**Adenylyltransferase and sulfurtransferase MOCS3 (MOCS3), Bos taurus**

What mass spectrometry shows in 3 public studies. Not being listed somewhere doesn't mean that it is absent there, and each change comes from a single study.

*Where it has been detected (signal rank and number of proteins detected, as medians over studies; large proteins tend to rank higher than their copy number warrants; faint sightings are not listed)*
• granulosa cells	#1700 of 4100 (1 study)
• kidney	#3200 of 5200 (1 study)

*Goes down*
• primary bovine myoblast lines derived from skeletal muscle and expanded in culture | conventional differentiation medium vs undifferentiated myoblasts in myoblast medium | 1.7× (n=2)